Drosophila melanogaster CG10399 (IP10508p)

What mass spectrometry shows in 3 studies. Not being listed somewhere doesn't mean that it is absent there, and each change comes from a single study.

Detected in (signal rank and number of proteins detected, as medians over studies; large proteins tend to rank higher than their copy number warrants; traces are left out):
* whole body; no. 2000 of 3100 (1 study)
* head; no. 3200 of 5300 (1 study)

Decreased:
* salm knockdown vs wild type [indirect flight muscles of adult Drosophila melanogaster]: 1.9× (n=2)